# MPHOSPH8 – M-phase phosphoprotein 8, Gallus gallus

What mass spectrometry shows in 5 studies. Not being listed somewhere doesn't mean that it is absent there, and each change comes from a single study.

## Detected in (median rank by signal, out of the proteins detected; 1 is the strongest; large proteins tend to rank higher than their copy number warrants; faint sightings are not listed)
bursa of Fabricius (Gallus gallus with Reticuloendotheliosis virus) [rank 3400 of 5600 (1 study)]
chondrogenic micromass culture [rank 3900 of 5900 (1 study)]
DT40 cells [rank 4300 of 6100 (1 study)]

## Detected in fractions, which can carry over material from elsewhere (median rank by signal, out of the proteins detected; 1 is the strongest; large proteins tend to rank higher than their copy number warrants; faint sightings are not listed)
DT40 cells, chromatin [rank 1100 of 4200 (1 study)]

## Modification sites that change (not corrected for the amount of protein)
S317+S319 phosphorylation (F1P0K0): chicken embryos (blastoderm) | 4 h incubation at 37.8 °C vs diapause | 1.7x higher (n=3)